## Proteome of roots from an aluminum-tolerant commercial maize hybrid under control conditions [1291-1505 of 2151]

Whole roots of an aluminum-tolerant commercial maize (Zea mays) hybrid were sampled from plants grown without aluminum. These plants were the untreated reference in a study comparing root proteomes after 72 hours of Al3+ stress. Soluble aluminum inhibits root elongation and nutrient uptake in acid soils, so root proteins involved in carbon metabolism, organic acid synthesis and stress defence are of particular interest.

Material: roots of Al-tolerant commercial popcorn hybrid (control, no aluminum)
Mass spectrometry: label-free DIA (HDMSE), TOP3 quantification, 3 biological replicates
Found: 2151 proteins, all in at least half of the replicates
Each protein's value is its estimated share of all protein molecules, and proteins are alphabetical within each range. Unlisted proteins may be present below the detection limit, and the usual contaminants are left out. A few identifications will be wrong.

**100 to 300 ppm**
A0A1D6ERH9 Protein transport protein SEC23
A0A1X7YED4 Uncharacterized protein
A0A1X7YFG5 Uncharacterized protein
aox1 Ubiquinol oxidase
BMY1 Beta-amylase
FER1 Ferritin-1, chloroplastic
Hb2 Hemoglobin 2
LIP Malate synthase, glyoxysomal
LOC100127013 NADH dehydrogenase2
LOC100136885 Superoxide dismutase
LOC100191571 Mannose-1-phosphate guanylyltransferase 1
LOC100191894 Shikimate dehydrogenase1
LOC100192871 Alpha-L-fucosidase 1
LOC100193070 Peroxisomal (S)-2-hydroxy-acid oxidase GLO4
LOC100193663 Malate dehydrogenase
LOC100193777 Adenylosuccinate lyase
LOC100193869 Eukaryotic translation initiation factor 2 subunit alpha
LOC100193896 NAD(P)-binding Rossmann-fold superfamily protein
LOC100272363 Putative 2-oxoglutarate-dependent dioxygenase AOP1
LOC100272422 Cleavage and polyadenylation specificity factor (CPSF) A subunit protein
LOC100272830 Lung seven transmembrane receptor family protein
LOC100273138 Putative aldo-keto reductase 4
LOC100273146 ABC transporter I family member 6 chloroplastic
LOC100273215 Metal-dependent protein hydrolase
LOC100273952 Xylem bark cysteine peptidase 3
LOC100274039 Early nodulin-like protein 16
LOC100274365 Ribulose-phosphate 3-epimerase
LOC100274483 Dihydrolipoamide acetyltransferase component of pyruvate dehydrogenase complex
LOC100275492 Protein LURP1
LOC100278478 Sucrose synthase
LOC100279291 Glycosyl hydrolase family protein
LOC100279558 Kaurene synthase4
LOC100279587 Phosphotransferase
LOC100279996 Beta-D-xylosidase 4
LOC100280060 Glutathione peroxidase
LOC100280512 Phenylalanine--tRNA ligase beta subunit cytoplasmic
LOC100280714 3-oxoacyl-[acyl-carrier-protein] synthase III chloroplastic
LOC100280735 D-3-phosphoglycerate dehydrogenase
LOC100280821 Proteasome subunit beta
LOC100280900 Glutamate carboxypeptidase 2
LOC100281588 Purple acid phosphatase
LOC100281705 MtN19-like protein
LOC100282053 S-formylglutathione hydrolase
LOC100282067 Endonuclease 2
LOC100282130 Hydrolase, carbon-nitrogen family
LOC100282194 Cysteine desulfurase mitochondrial
LOC100282241 Alpha/beta-Hydrolases superfamily protein
LOC100282318 NADPH:quinone oxidoreductase
LOC100282625 Aspartate aminotransferase chloroplastic
LOC100282802 HGA4
LOC100283053 1-aminocyclopropane-1-carboxylate oxidase 1
LOC100283093 GroES-like zinc-binding alcohol dehydrogenase family protein
LOC100283111 Mitochondrial import receptor subunit TOM40
LOC100283364 60S ribosomal protein L22-2
LOC100283365 HXXXD-type acyl-transferase family protein
LOC100283650 Nucleoside diphosphate kinase
LOC100283656 Proteasome subunit alpha type
LOC100283981 Proteasome subunit beta
LOC100284045 Thioredoxin reductase
LOC100284052 Delta-aminolevulinic acid dehydratase
LOC100284493 Acetyltransferase component of pyruvate dehydrogenase complex
LOC100284846 Dihydroflavonol-4-reductase
LOC100285213 Heat shock 70 kDa protein 14
LOC100285601 NAD(P)H dehydrogenase (Quinone) FQR1
LOC100285725 ABA-responsive protein
LOC100303864 Grx_C2.1-glutaredoxin subgroup I
LOC100381984 Importin subunit beta-1
LOC100382103 26S proteasome non-ATPase regulatory subunit 12 homolog B
LOC100382232 Calreticulin-3
LOC100382413 Actin-interacting protein 1-2
LOC100383137 Plasma membrane ATPase
LOC100383460 Aladin
LOC100384742 Cytochrome c1 1 heme protein mitochondrial
LOC103164609 Dirigent protein
LOC103627472 Membrane steroid-binding protein 1
LOC103629963 Glycosyltransferase
LOC103633092 Pantothenate kinase 2
LOC103633263 O-Glycosyl hydrolase family 17 protein
LOC103635254 Peroxidase
LOC103635752 ERBB-3 BINDING PROTEIN 1
LOC103638615 Kaurene oxidase2
LOC103639163 Nardilysin-like
LOC103639290 Calcium pump3
LOC103641995 Extensin-like protein
LOC103643936 Adenylyl cyclase-associated protein
LOC103645845 UDP-glycosyltransferase 89B1
LOC103648345 Putative phosphoribosylformylglycinamidine synthase chloroplastic/mitochondrial
LOC103650080 Peroxidase
LOC103651342 ATP synthase subunit beta
LOC103653019 Germin-like protein
LOC103653580 Peptidyl-prolyl cis-trans isomerase
LOC103654870 Uncharacterized conserved protein UCP015417 vWA
LOC107546759 Peroxidase
LOC541836 Glutathione S-transferase
LOC542631 Glutathione S-transferase GSTU6
OPR6 12-oxo-phytodienoic acid reductase
P49174 Beta-fructofuranosidase, cell wall isozyme
PER42 Peroxidase 42
PER70 Peroxidase 70
PPDK2 Pyruvate, phosphate dikinase 2
Q41741 Eukaryotic initiation factor 4A
RAB15 Glycine-rich RNA-binding, abscisic acid-inducible protein
ZEAMMB73_Zm00001d001846 Dolichyl-diphosphooligosaccharide--protein glycosyltransferase subunit STT3B
ZEAMMB73_Zm00001d002244 Polyadenylate-binding protein RBP45C
ZEAMMB73_Zm00001d002250 Putative cinnamyl alcohol dehydrogenase 1
ZEAMMB73_Zm00001d002585 Proline--tRNA ligase cytoplasmic
ZEAMMB73_Zm00001d003017 Adenosine kinase 2
ZEAMMB73_Zm00001d003081 Glutaredoxin homolog1
ZEAMMB73_Zm00001d003566 26S proteasome non-ATPase regulatory subunit 11-like protein
ZEAMMB73_Zm00001d003602 Transmembrane CLPTM1 family protein
ZEAMMB73_Zm00001d003947 2-oxoglutarate dehydrogenase E1 component
ZEAMMB73_Zm00001d004123 Lactoylglutathione lyase
ZEAMMB73_Zm00001d004564 Aconitate hydratase
ZEAMMB73_Zm00001d004784 Protein TPLATE
ZEAMMB73_Zm00001d004960 2-isopropylmalate synthase 1 chloroplastic
ZEAMMB73_Zm00001d005238 Eukaryotic translation initiation factor 3 subunit E
ZEAMMB73_Zm00001d005306 Dynamin-related protein 1E
ZEAMMB73_Zm00001d005421 Aquaporin PIP2-2
ZEAMMB73_Zm00001d006565 Male sterile32
ZEAMMB73_Zm00001d007075 Protein transport protein SEC31 homolog B
ZEAMMB73_Zm00001d008345 Importin subunit alpha
ZEAMMB73_Zm00001d008628 Gamma-glutamyltranspeptidase 3
ZEAMMB73_Zm00001d009738 Tubulin gamma-2 chain
ZEAMMB73_Zm00001d010050 Cytosolic endo-beta-N-acetylglucosaminidase 1
ZEAMMB73_Zm00001d010251 Guanosine nucleotide diphosphate dissociation inhibitor
ZEAMMB73_Zm00001d011213 Protein ROOT HAIR DEFECTIVE 3
ZEAMMB73_Zm00001d011315 ABC transporter G family member 40
ZEAMMB73_Zm00001d011832 G-type lectin S-receptor-like serine/threonine-protein kinase SD2-5
ZEAMMB73_Zm00001d011854 Villin-2
ZEAMMB73_Zm00001d011855 Putative ADP-ribosylation factor GTPase-activating protein AGD11
ZEAMMB73_Zm00001d012086 Dolichyl-diphosphooligosaccharide--protein glycosyltransferase subunit 2
ZEAMMB73_Zm00001d013607 Threonine--tRNA ligase mitochondrial 1
ZEAMMB73_Zm00001d015120 RuvB-like helicase
ZEAMMB73_Zm00001d016118 ATP synthase subunit 1
ZEAMMB73_Zm00001d016402 Coatomer subunit beta'-3
ZEAMMB73_Zm00001d016441 Tyrosine aminotransferase
ZEAMMB73_Zm00001d016551 Leucine aminopeptidase 2 chloroplastic
ZEAMMB73_Zm00001d016783 Stress-induced protein kinase1
ZEAMMB73_Zm00001d017111 Very-long-chain 3-oxoacyl-CoA reductase 1
ZEAMMB73_Zm00001d017330 ATP-dependent Clp protease proteolytic subunit
ZEAMMB73_Zm00001d018468 Formaldehyde dehydrogenase homolog1
ZEAMMB73_Zm00001d018542 DEAD-box ATP-dependent RNA helicase 34
ZEAMMB73_Zm00001d018694 T-complex protein 1 subunit epsilon
ZEAMMB73_Zm00001d021138 FAD-dependent oxidoreductase family protein
ZEAMMB73_Zm00001d022316 Proteasome endopeptidase complex
ZEAMMB73_Zm00001d022341 NADH dehydrogenase [ubiquinone] flavoprotein 1, mitochondrial
ZEAMMB73_Zm00001d022378 Protein transport protein SEC31 homolog B
ZEAMMB73_Zm00001d022383 L-ascorbate peroxidase 2 cytosolic
ZEAMMB73_Zm00001d022560 LON protease2
ZEAMMB73_Zm00001d022578 Ubiquitin-activating enzyme E1 2
ZEAMMB73_Zm00001d023222 Ubiquitin-activating enzyme E1 2
ZEAMMB73_Zm00001d024393 Indole-3-glycerol phosphate synthase chloroplastic
ZEAMMB73_Zm00001d025185 Eukaryotic translation initiation factor 3 subunit H
ZEAMMB73_Zm00001d025402 Peroxidase
ZEAMMB73_Zm00001d025644 Agmatine deiminase
ZEAMMB73_Zm00001d026429 3-oxoacyl-synthase III, mRNA
ZEAMMB73_Zm00001d027688 Proteasome subunit alpha type
ZEAMMB73_Zm00001d027707 Cell division control protein 48 homolog D
ZEAMMB73_Zm00001d028227 Putative glucan 13-alpha-glucosidase
ZEAMMB73_Zm00001d028332 Coatomer subunit gamma
ZEAMMB73_Zm00001d028651 Cysteine-rich repeat secretory protein 55
ZEAMMB73_Zm00001d028653 dTDP-glucose dehydratase homolog csu219
ZEAMMB73_Zm00001d029036 Hydroxyacylglutathione hydrolase cytoplasmic
ZEAMMB73_Zm00001d029087 Sucrose synthase
ZEAMMB73_Zm00001d029196 Beta-adaptin-like protein
ZEAMMB73_Zm00001d029454 Sterol-4-alpha-carboxylate 3-dehydrogenase, decarboxylating
ZEAMMB73_Zm00001d029762 Hexose transporter
ZEAMMB73_Zm00001d030967 Ureidoglycolate hydrolase
ZEAMMB73_Zm00001d031749 Glutamate decarboxylase
ZEAMMB73_Zm00001d032527 Hydroxycinnamoyltransferase13
ZEAMMB73_Zm00001d032531 Membrane steroid-binding protein 1
ZEAMMB73_Zm00001d032615 Protein TIC110 chloroplastic
ZEAMMB73_Zm00001d032708 Serine/threonine protein phosphatase 2A regulatory subunit B''alpha
ZEAMMB73_Zm00001d032956 Acylamino-acid-releasing enzyme
ZEAMMB73_Zm00001d033320 Glycosyltransferase
ZEAMMB73_Zm00001d033368 Transducin/WD40 repeat-like superfamily protein
ZEAMMB73_Zm00001d033596 Proteasome subunit beta
ZEAMMB73_Zm00001d033945 Diphosphomevalonate decarboxylase MVD2
ZEAMMB73_Zm00001d034096 Cytochrome P450 family 81 subfamily D polypeptide 8
ZEAMMB73_Zm00001d036366 Basic endochitinase B
ZEAMMB73_Zm00001d037279 Dynamin-2A
ZEAMMB73_Zm00001d038859 Phosphoribosylamine--glycine ligase chloroplastic
ZEAMMB73_Zm00001d039355 Histone-lysine N-methyltransferase
ZEAMMB73_Zm00001d039547 Glutamine--tRNA ligase cytoplasmic
ZEAMMB73_Zm00001d040166 Ataxia-telangiectasia mutated
ZEAMMB73_Zm00001d041119 Heat shock 70 kDa protein 6 chloroplastic
ZEAMMB73_Zm00001d041511 Heparanase-like protein 1
ZEAMMB73_Zm00001d041556 Importin subunit beta-1
ZEAMMB73_Zm00001d041620 CTP synthase
ZEAMMB73_Zm00001d041861 Alpha-galactosidase
ZEAMMB73_Zm00001d041880 Beta-galactosidase
ZEAMMB73_Zm00001d043771 Putative phosphoethanolamine N-methyltransferase
ZEAMMB73_Zm00001d045251 Acyl-coenzyme A oxidase
ZEAMMB73_Zm00001d045675 Asparagine synthetase [glutamine-hydrolyzing]
ZEAMMB73_Zm00001d046468 Coatomer subunit beta'-3
ZEAMMB73_Zm00001d047054 Pyruvate kinase
ZEAMMB73_Zm00001d047778 ADP-ribosylation factor 2
ZEAMMB73_Zm00001d047845 Putative O-Glycosyl hydrolase superfamily protein
ZEAMMB73_Zm00001d048114 40S ribosomal protein S23-2
ZEAMMB73_Zm00001d048409 Cell division control protein 48 homolog D
ZEAMMB73_Zm00001d048514 Brown midrib4
ZEAMMB73_Zm00001d048628 ARM repeat superfamily protein
ZEAMMB73_Zm00001d049975 Enoyl-[acyl-carrier-protein] reductase
ZEAMMB73_Zm00001d050336 Methylcrotonoyl-CoA carboxylase beta chain mitochondrial
ZEAMMB73_Zm00001d050637 SAM domain family protein
ZEAMMB73_Zm00001d050967 Isocitrate dehydrogenase
ZEAMMB73_Zm00001d051112 RAN GTPase-activating protein 2
ZEAMMB73_Zm00001d051163 Phenylalanine ammonia-lyase
ZEAMMB73_Zm00001d051392 Glutathione peroxidase
ZEAMMB73_Zm00001d051634 Ribose-phosphate pyrophosphokinase 4
ZEAMMB73_Zm00001d052931 Ribosomal protein L15
ZEAMMB73_Zm00001d053001 Eukaryotic aspartyl protease family protein
ZEAMMB73_Zm00001d053223 L-ascorbate peroxidase 3 peroxisomal
ZEAMMB73_Zm00001d053616 26S protease regulatory subunit 8 homolog B
ZEAMMB73_Zm00001d054106 Protein disulfide isomerase3